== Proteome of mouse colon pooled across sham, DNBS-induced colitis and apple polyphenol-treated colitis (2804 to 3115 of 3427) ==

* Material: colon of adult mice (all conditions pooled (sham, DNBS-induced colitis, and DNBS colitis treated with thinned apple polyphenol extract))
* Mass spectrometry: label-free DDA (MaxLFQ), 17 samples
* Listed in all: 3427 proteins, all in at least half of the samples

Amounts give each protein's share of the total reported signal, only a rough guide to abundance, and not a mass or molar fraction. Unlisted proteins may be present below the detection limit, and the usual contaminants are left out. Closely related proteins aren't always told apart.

2804. Sap18 [O55128]; 9 ppm
2805. Ints3 [Q7TPD0]; 9 ppm
2806. Prpf4 [Q9DAW6]; 9 ppm, seen in 16 of 17
2807. Zzef1 [Q5SSH7]; 9 ppm
2808. Mrps23 [Q8VE22]; 9 ppm, seen in 16 of 17
2809. Hsd11b1 [P50172]; 9 ppm, seen in 13 of 17
2810. Crot [Q9DC50]; 9 ppm
2811. Msmo1 [Q9CRA4]; 9 ppm
2812. Tmem11 [Q8BK08]; 8.9 ppm, seen in 15 of 17
2813. Tspan13 [Q9D8C2]; 8.9 ppm
2814. Smad1/Smad5 [P70340]; 8.9 ppm, seen in 15 of 17
2815. Rab22a [P35285]; 8.9 ppm, seen in 13 of 17
2816. Ephb2 [P54763]; 8.9 ppm
2817. Slc27a4 [Q91VE0]; 8.9 ppm
2818. Pml [Q60953]; 8.8 ppm, seen in 15 of 17
2819. Galns [Q571E4]; 8.8 ppm, seen in 16 of 17
2820. Tom1l2 [Q5SRX1]; 8.8 ppm
2821. Hsdl2 [Q2TPA8]; 8.7 ppm, seen in 16 of 17
2822. Fam114a2 [Q8VE88]; 8.7 ppm, seen in 13 of 17
2823. Yes1 [Q04736]; 8.7 ppm
2824. Gk [Q64516]; 8.7 ppm, seen in 15 of 17
2825. Fpgt [G5E8F4]; 8.7 ppm, seen in 16 of 17
2826. Stam [P70297]; 8.7 ppm
2827. Vps28 [Q9D1C8]; 8.7 ppm, seen in 16 of 17
2828. Spint1 [Q9R097]; 8.7 ppm
2829. Trabd [Q99JY4]; 8.7 ppm
2830. Stambp [Q9CQ26]; 8.7 ppm
2831. Tbl1xr1 [Q8BHJ5]; 8.6 ppm, seen in 14 of 17
2832. Capn5 [O08688]; 8.6 ppm, seen in 15 of 17
2833. Vbp1 [P61759]; 8.6 ppm
2834. Golga4 [Q91VW5]; 8.6 ppm, seen in 13 of 17
2835. Rnf114 [Q9ET26]; 8.6 ppm, seen in 15 of 17
2836. Edf1 [Q9JMG1]; 8.6 ppm, seen in 12 of 17
2837. Sdf4 [Q61112]; 8.5 ppm, seen in 15 of 17
2838. Armc6 [Q8BNU0]; 8.5 ppm
2839. Pelp1 [Q9DBD5]; 8.5 ppm, seen in 13 of 17
2840. Abcf3 [Q8K268]; 8.5 ppm
2841. Pip4k2c [Q91XU3]; 8.5 ppm
2842. Ctcf [Q61164]; 8.5 ppm
2843. Tbcc [Q8VCN9]; 8.5 ppm, seen in 14 of 17
2844. Ncf2 [O70145]; 8.5 ppm, seen in 15 of 17
2845. Rbp4 [Q00724]; 8.5 ppm, seen in 11 of 17
2846. Ighg3 [P03987]; 8.5 ppm, seen in 11 of 17
2847. Tha1 [Q6XPS7]; 8.5 ppm, seen in 14 of 17
2848. Frg1 [P97376]; 8.4 ppm
2849. Igkv16-104 [A0A0B4J1I1]; 8.4 ppm, seen in 14 of 17
2850. Strn3 [Q9ERG2]; 8.4 ppm, seen in 16 of 17
2851. Dym [Q8CHY3]; 8.4 ppm
2852. Mrgprf [Q8VCJ6]; 8.4 ppm, seen in 15 of 17
2853. Ecm1 [Q61508]; 8.4 ppm, seen in 14 of 17
2854. mt-Nd2 [P03893]; 8.4 ppm, seen in 13 of 17
2855. Prkra [Q9WTX2]; 8.3 ppm
2856. Agpat1 [O35083]; 8.3 ppm
2857. Rusf1 [A0A0R4J0B5]; 8.3 ppm
2858. Gigyf2 [Q6Y7W8]; 8.3 ppm
2859. Duox2 [A2AQ99]; 8.3 ppm, seen in 15 of 17
2860. Ogt [Q8CGY8]; 8.2 ppm, seen in 15 of 17
2861. Rap2c [Q8BU31]; 8.2 ppm, seen in 13 of 17
2862. Nhlrc3 [Q8CCH2]; 8.2 ppm, seen in 15 of 17
2863. Iglc2/Iglc3 [P01844]; 8.2 ppm, seen in 12 of 17
2864. Shtn1 [Q8K2Q9]; 8.2 ppm, seen in 14 of 17
2865. Mrpl28 [Q9D1B9]; 8.2 ppm
2866. Gucy2c [Q3UWA6]; 8.2 ppm, seen in 12 of 17
2867. Mrps7 [Q80X85]; 8.2 ppm
2868. Abhd17b [Q7M759]; 8.2 ppm, seen in 11 of 17
2869. Nxf1 [Q99JX7]; 8.2 ppm, seen in 15 of 17
2870. Urah [Q9CRB3]; 8.2 ppm, seen in 16 of 17
2871. Cyp2c65 [Q148B1]; 8.1 ppm, seen in 10 of 17
2872. Gosr2 [O35166]; 8.1 ppm, seen in 15 of 17
2873. Thap4 [Q6P3Z3]; 8.1 ppm, seen in 10 of 17
2874. Zw10 [O54692]; 8.1 ppm
2875. Mfap5 [Q9QZJ6]; 8.1 ppm, seen in 16 of 17
2876. Prpf40a [Q9R1C7]; 8.1 ppm
2877. Rufy1 [Q8BIJ7]; 8.1 ppm
2878. Osbpl2 [Q8BX94]; 8.1 ppm
2879. Mrpl12 [Q9DB15]; 8.1 ppm, seen in 15 of 17
2880. Rhot2 [Q8JZN7]; 8.1 ppm, seen in 14 of 17
2881. Scly [Q9JLI6]; 8.1 ppm
2882. Calml4 [Q91WQ9]; 8 ppm, seen in 16 of 17
2883. Fam98c [E9PYD1]; 8 ppm, seen in 16 of 17
2884. Tomm34 [Q9CYG7]; 8 ppm, seen in 14 of 17
2885. Smad4 [P97471]; 8 ppm
2886. Cmbl [Q8R1G2]; 8 ppm, seen in 16 of 17
2887. Gm2a [Q60648]; 8 ppm
2888. Cyb5r1 [Q9DB73]; 8 ppm, seen in 15 of 17
2889. Pdap1 [Q3UHX2]; 8 ppm, seen in 13 of 17
2890. Thoc2 [B1AZI6]; 8 ppm
2891. Tcerg1 [Q8CGF7]; 7.9 ppm, seen in 14 of 17
2892. Opa3 [Q505D7]; 7.9 ppm
2893. Trim16 [Q99PP9]; 7.9 ppm, seen in 15 of 17
2894. Saa1 [P05366]; 7.9 ppm, seen in 14 of 17
2895. Hspbp1 [Q99P31]; 7.9 ppm, seen in 15 of 17
2896. Tsg101 [Q61187]; 7.9 ppm, seen in 15 of 17
2897. Vti1b [O88384]; 7.9 ppm
2898. Polr2h [Q923G2]; 7.9 ppm
2899. Hook3 [Q8BUK6]; 7.8 ppm, seen in 12 of 17
2900. Akap8 [Q9DBR0]; 7.8 ppm, seen in 12 of 17
2901. Nbeal2 [Q6ZQA0]; 7.8 ppm, seen in 15 of 17
2902. Dpy30 [Q99LT0]; 7.8 ppm
2903. Man1a1 [P45700]; 7.8 ppm
2904. Rp2 [Q9EPK2]; 7.8 ppm, seen in 16 of 17
2905. Trappc8 [A0A286YCX6]; 7.8 ppm, seen in 14 of 17
2906. Scgn [Q91WD9]; 7.8 ppm
2907. Cox15 [Q8BJ03]; 7.7 ppm, seen in 16 of 17
2908. Igkv12-41 [P01635]; 7.7 ppm, seen in 11 of 17
2909. Echdc2 [Q3TLP5]; 7.7 ppm
2910. Gga1 [Q8R0H9]; 7.7 ppm, seen in 12 of 17
2911. Slc39a11 [Q8BWY7]; 7.7 ppm
2912. Ppih [A2BGI8]; 7.7 ppm
2913. Celf2 [S4R1S7]; 7.7 ppm
2914. Akt1 [P31750]; 7.6 ppm
2915. Pter [Q60866]; 7.6 ppm, seen in 14 of 17
2916. Fxr2 [Q9WVR4]; 7.6 ppm, seen in 14 of 17
2917. Mrrf [Q9D6S7]; 7.6 ppm, seen in 14 of 17
2918. Gna14 [P30677]; 7.6 ppm, seen in 15 of 17
2919. Egfr [Q01279]; 7.6 ppm, seen in 14 of 17
2920. Abhd12 [Q99LR1]; 7.5 ppm
2921. Plekho2 [Q8K124]; 7.5 ppm, seen in 16 of 17
2922. Amdhd2 [Q8JZV7]; 7.5 ppm, seen in 14 of 17
2923. Inpp1 [P49442]; 7.5 ppm
2924. Relch [Q148V7]; 7.5 ppm, seen in 14 of 17
2925. Nup107 [Q8BH74]; 7.5 ppm, seen in 16 of 17
2926. Cers2 [Q924Z4]; 7.5 ppm, seen in 13 of 17
2927. Inf2 [Q0GNC1]; 7.5 ppm
2928. Nbas [E9Q411]; 7.5 ppm, seen in 14 of 17
2929. Pkn1 [P70268]; 7.5 ppm
2930. Atxn10 [P28658]; 7.4 ppm
2931. Ythdf3 [Q8BYK6]; 7.4 ppm, seen in 15 of 17
2932. Atp6v1d [P57746]; 7.4 ppm, seen in 13 of 17
2933. Cpe [Q00493]; 7.4 ppm, seen in 12 of 17
2934. Arhgap45 [Q3TBD2]; 7.4 ppm, seen in 10 of 17
2935. Amy2a5 [P00688]; 7.4 ppm, seen in 9 of 17
2936. Macrod1 [Q922B1]; 7.4 ppm, seen in 15 of 17
2937. Aup1 [P70295]; 7.4 ppm, seen in 12 of 17
2938. Vac14 [Q80WQ2]; 7.4 ppm
2939. Clca4a [Q6Q473]; 7.4 ppm, seen in 16 of 17
2940. Zc3h15 [Q3TIV5]; 7.4 ppm
2941. Acox3 [Q9EPL9]; 7.4 ppm, seen in 16 of 17
2942. Ppp4r3a [Q6P2K6]; 7.4 ppm
2943. Poglut1 [Q8BYB9]; 7.4 ppm, seen in 14 of 17
2944. Fadd [Q61160]; 7.4 ppm
2945. Slc12a7 [Q9WVL3]; 7.3 ppm
2946. Stub1 [Q9WUD1]; 7.3 ppm, seen in 10 of 17
2947. Aak1 [Q3UHJ0]; 7.3 ppm, seen in 16 of 17
2948. Cela1 [Q91X79]; 7.3 ppm, seen in 11 of 17
2949. Pecr [Q99MZ7]; 7.3 ppm, seen in 15 of 17
2950. Tmem167a [Q9CR64]; 7.3 ppm, seen in 10 of 17
2951. Cyp2d22 [Q9JKY7]; 7.3 ppm
2952. Ubxn6 [Q99PL6]; 7.3 ppm
2953. Sart1 [Q9Z315]; 7.3 ppm, seen in 12 of 17
2954. Snx27 [Q3UHD6]; 7.3 ppm, seen in 10 of 17
2955. Mrpl21 [Q9D1N9]; 7.3 ppm
2956. Tpmt [O55060]; 7.3 ppm, seen in 15 of 17
2957. Pgam5 [Q8BX10]; 7.3 ppm, seen in 16 of 17
2958. Rwdd1 [Q9CQK7]; 7.3 ppm, seen in 16 of 17
2959. Rela [Q04207]; 7.3 ppm, seen in 12 of 17
2960. Mpp1 [P70290]; 7.3 ppm, seen in 16 of 17
2961. Dus3l [Q91XI1]; 7.3 ppm, seen in 16 of 17
2962. Xrcc5 [P27641]; 7.2 ppm, seen in 15 of 17
2963. Mtmr9 [Q9Z2D0]; 7.2 ppm
2964. Fnbp1 [Q80TY0]; 7.2 ppm, seen in 16 of 17
2965. Satb2 [Q8VI24]; 7.2 ppm, seen in 14 of 17
2966. Gapvd1 [Q6PAR5]; 7.2 ppm
2967. Yif1b [Q9CX30]; 7.2 ppm, seen in 12 of 17
2968. Creg1 [O88668]; 7.2 ppm
2969. Irag1 [Q9WUX5]; 7.1 ppm, seen in 14 of 17
2970. Csnk2a2 [O54833]; 7.1 ppm, seen in 11 of 17
2971. Gfm2 [Q8R2Q4]; 7.1 ppm
2972. Bag1 [Q60739]; 7.1 ppm, seen in 16 of 17
2973. Arsa [P50428]; 7.1 ppm
2974. Fads2 [Q9Z0R9]; 7.1 ppm, seen in 16 of 17
2975. Cept1 [Q8BGS7]; 7.1 ppm, seen in 10 of 17
2976. Dctn5 [Q9QZB9]; 7.1 ppm
2977. Elmo3 [Q8BYZ7]; 7 ppm, seen in 15 of 17
2978. S100a14 [Q9D2Q8]; 7 ppm, seen in 11 of 17
2979. Nifk [Q91VE6]; 7 ppm, seen in 14 of 17
2980. Itga9 [B8JK39]; 7 ppm, seen in 16 of 17
2981. Son [Q9QX47]; 7 ppm
2982. Mob4 [Q6PEB6]; 7 ppm
2983. Nup214 [Q80U93]; 7 ppm
2984. Dnajb1 [Q9QYJ3]; 7 ppm, seen in 15 of 17
2985. Skt [A2AQ25]; 6.9 ppm
2986. Polr2e [Q80UW8]; 6.9 ppm, seen in 15 of 17
2987. Plbd2 [Q3TCN2]; 6.9 ppm, seen in 11 of 17
2988. Ormdl2 [Q9CQZ0]; 6.9 ppm, seen in 12 of 17
2989. Nudt14 [Q9D142]; 6.9 ppm
2990. Mrpl19 [Q9D338]; 6.9 ppm, seen in 15 of 17
2991. Calb2 [Q08331]; 6.9 ppm, seen in 14 of 17
2992. Ces2a [Q8QZR3]; 6.9 ppm, seen in 10 of 17
2993. Stard5 [Q9EPQ7]; 6.9 ppm, seen in 15 of 17
2994. Sqstm1 [Q64337]; 6.8 ppm, seen in 15 of 17
2995. Hspa12a [Q8K0U4]; 6.8 ppm, seen in 15 of 17
2996. Vps4a [Q8VEJ9]; 6.8 ppm
2997. Cetn2 [Q9R1K9]; 6.8 ppm, seen in 13 of 17
2998. Pip4k2a/Pip4k2b [O70172]; 6.8 ppm
2999. Trappc11 [B2RXC1]; 6.8 ppm, seen in 16 of 17
3000. Cib1 [Q9Z0F4]; 6.8 ppm, seen in 13 of 17
3001. Afm [O89020]; 6.8 ppm, seen in 14 of 17
3002. Plod3 [Q9R0E1]; 6.8 ppm, seen in 9 of 17
3003. Slc35a4 [A0A087WQH8]; 6.8 ppm, seen in 13 of 17
3004. Psmg1 [Q9JK23]; 6.8 ppm
3005. Eif2b3 [B1AUN3]; 6.8 ppm, seen in 16 of 17
3006. Pcolce [Q61398]; 6.8 ppm, seen in 14 of 17
3007. Mustn1 [Q99JI1]; 6.7 ppm, seen in 13 of 17
3008. Ublcp1 [Q8BGR9]; 6.7 ppm
3009. Top2a [Q01320]; 6.7 ppm, seen in 9 of 17
3010. Rab3gap1 [Q80UJ7]; 6.7 ppm, seen in 15 of 17
3011. Nup35 [Q8R4R6]; 6.7 ppm, seen in 14 of 17
3012. Nxn [P97346]; 6.7 ppm
3013. Washc4 [Q3UMB9]; 6.7 ppm, seen in 15 of 17
3014. Ciao1 [Q99KN2]; 6.7 ppm
3015. Trip12 [G5E870]; 6.7 ppm, seen in 16 of 17
3016. Tbc1d8b [A3KGB4]; 6.7 ppm, seen in 16 of 17
3017. Cherp [Q8CGZ0]; 6.7 ppm, seen in 13 of 17
3018. Pi4ka [E9Q3L2]; 6.7 ppm
3019. Arhgef10l [A2AWP8]; 6.7 ppm, seen in 15 of 17
3020. Arhgef2 [Q60875]; 6.7 ppm, seen in 16 of 17
3021. Mrpl9 [Q99N94]; 6.7 ppm, seen in 14 of 17
3022. Bcap29 [Q61334]; 6.6 ppm, seen in 15 of 17
3023. Slc4a4 [O88343]; 6.6 ppm, seen in 10 of 17
3024. F3 [P20352]; 6.6 ppm, seen in 11 of 17
3025. Denr [Q9CQJ6]; 6.6 ppm, seen in 15 of 17
3026. Gphn [Q8BUV3]; 6.6 ppm
3027. Lpcat2 [Q8BYI6]; 6.6 ppm
3028. Slc67a1 [Q78KK3]; 6.6 ppm, seen in 13 of 17
3029. Faf1 [P54731]; 6.6 ppm, seen in 16 of 17
3030. Ppp4c [P97470]; 6.5 ppm, seen in 15 of 17
3031. Dnajc5 [P60904]; 6.5 ppm, seen in 9 of 17
3032. Ndufv3 [Q3U422]; 6.5 ppm
3033. Eif2b2 [Q99LD9]; 6.5 ppm, seen in 14 of 17
3034. Gnpda2 [Q9CRC9]; 6.5 ppm, seen in 15 of 17
3035. Flad1 [Q8R123]; 6.5 ppm, seen in 16 of 17
3036. Mapkapk2 [P49138]; 6.5 ppm, seen in 15 of 17
3037. Pecam1 [Q08481]; 6.5 ppm, seen in 15 of 17
3038. Ppp6r1 [Q7TSI3]; 6.5 ppm, seen in 12 of 17
3039. Vps51 [Q3UVL4]; 6.4 ppm, seen in 11 of 17
3040. Col6a4 [A2AX52]; 6.4 ppm, seen in 9 of 17
3041. Stk38l [Q7TSE6]; 6.4 ppm, seen in 16 of 17
3042. Pigk [Q9CXY9]; 6.4 ppm
3043. Znf207 [Q9JMD0]; 6.4 ppm, seen in 16 of 17
3044. Wdr18 [Q4VBE8]; 6.4 ppm, seen in 14 of 17
3045. Rnf14 [Q9JI90]; 6.4 ppm, seen in 11 of 17
3046. Cstf1 [Q99LC2]; 6.4 ppm, seen in 13 of 17
3047. Stmn1 [P54227]; 6.4 ppm, seen in 9 of 17
3048. Mgat4a [Q812G0]; 6.4 ppm
3049. Trmt61a [Q80XC2]; 6.3 ppm, seen in 11 of 17
3050. Itpr1 [P11881]; 6.3 ppm, seen in 12 of 17
3051. Tor1b [Q9ER41]; 6.3 ppm
3052. Wdr48 [Q8BH57]; 6.3 ppm, seen in 14 of 17
3053. Setd7 [Q8VHL1]; 6.3 ppm
3054. Gsta3 [P30115]; 6.3 ppm
3055. Sgcb [P82349]; 6.3 ppm, seen in 13 of 17
3056. Nfkb2 [Q9WTK5]; 6.3 ppm
3057. Tubb4a [Q9D6F9]; 6.3 ppm, seen in 13 of 17
3058. Dapk3 [O54784]; 6.2 ppm
3059. Cyba [Q61462]; 6.2 ppm, seen in 14 of 17
3060. Lsm7 [Q9CQQ8]; 6.2 ppm, seen in 12 of 17
3061. Kyat1 [Q8BTY1]; 6.2 ppm, seen in 14 of 17
3062. Abraxas2 [Q3TCJ1]; 6.2 ppm
3063. Git2 [Q9JLQ2]; 6.2 ppm
3064. Rtn4ip1 [Q924D0]; 6.2 ppm, seen in 16 of 17
3065. Basp1 [Q91XV3]; 6.2 ppm, seen in 16 of 17
3066. Tex264 [E9Q137]; 6.2 ppm, seen in 15 of 17
3067. Muc17 [E9PWP7]; 6.2 ppm, seen in 12 of 17
3068. Trappc6b [Q9D289]; 6.2 ppm
3069. Aqr [Q8CFQ3]; 6.2 ppm, seen in 16 of 17
3070. Wbp2 [P97765]; 6.1 ppm, seen in 16 of 17
3071. Sgce [O70258]; 6.1 ppm, seen in 11 of 17
3072. Mrps21 [P58059]; 6.1 ppm, seen in 14 of 17
3073. Tor3a [Q9ER38]; 6.1 ppm, seen in 10 of 17
3074. Sbspon [Q3UPR9]; 6.1 ppm, seen in 15 of 17
3075. Stx8 [O88983]; 6.1 ppm
3076. Uba7 [Q9DBK7]; 6.1 ppm, seen in 13 of 17
3077. Zbtb8os [Q505B7]; 6.1 ppm, seen in 13 of 17
3078. Prune1 [Q8BIW1]; 6.1 ppm, seen in 14 of 17
3079. Aip [O08915]; 6.1 ppm, seen in 9 of 17
3080. Lamtor2 [Q9JHS3]; 6.1 ppm, seen in 11 of 17
3081. Cyria [Q8BHZ0]; 6.1 ppm, seen in 16 of 17
3082. Mta3 [Q924K8]; 6.1 ppm, seen in 15 of 17
3083. Adgre5 [Q9Z0M6]; 6 ppm, seen in 13 of 17
3084. Cc2d1b [Q8BRN9]; 6 ppm
3085. Sympk [Q80X82]; 6 ppm, seen in 9 of 17
3086. Cfd [P03953]; 6 ppm, seen in 13 of 17
3087. Sting1 [Q3TBT3]; 6 ppm, seen in 15 of 17
3088. Ybx3 [Q9JKB3]; 6 ppm, seen in 11 of 17
3089. Aldoc [P05063]; 6 ppm, seen in 10 of 17
3090. Slc35a3 [E9Q3V2]; 6 ppm
3091. Pcdh1 [Q8CFX3]; 6 ppm, seen in 12 of 17
3092. Gal3st2 [Q6XQH0]; 5.9 ppm, seen in 11 of 17
3093. Parp4 [E9PYK3]; 5.9 ppm, seen in 13 of 17
3094. Crmp1 [P97427]; 5.9 ppm, seen in 13 of 17
3095. Aspscr1 [Q8VBT9]; 5.9 ppm
3096. C1qb [P14106]; 5.9 ppm, seen in 13 of 17
3097. Kdelr2 [Q9CQM2]; 5.9 ppm, seen in 12 of 17
3098. Chchd4 [Q8VEA4]; 5.9 ppm, seen in 11 of 17
3099. Fmr1 [P35922]; 5.9 ppm
3100. Oga [Q9EQQ9]; 5.9 ppm
3101. Cdv3 [Q4VAA2]; 5.9 ppm, seen in 12 of 17
3102. Stk10 [O55098]; 5.9 ppm, seen in 16 of 17
3103. Slc50a1 [Q9CXK4]; 5.8 ppm, seen in 13 of 17
3104. Rnaset2b/Rnaset2a [C0HKG6]; 5.8 ppm
3105. Kif2a [P28740]; 5.8 ppm
3106. Ighv1-81 [A0A075B5Y4]; 5.8 ppm, seen in 10 of 17
3107. Lig1 [Q8R055]; 5.8 ppm, seen in 13 of 17
3108. Elp3 [Q9CZX0]; 5.8 ppm, seen in 14 of 17
3109. Scn7a [B1AYL1]; 5.8 ppm, seen in 11 of 17
3110. Plcb4 [Q91UZ1]; 5.8 ppm, seen in 13 of 17
3111. Chchd6 [Q91VN4]; 5.8 ppm
3112. Commd1 [Q8K4M5]; 5.8 ppm, seen in 11 of 17
3113. Eef1a2 [P62631]; 5.7 ppm, seen in 11 of 17
3114. Ascc3 [E9PZJ8]; 5.7 ppm, seen in 13 of 17
3115. Man2b2 [O54782]; 5.7 ppm, seen in 11 of 17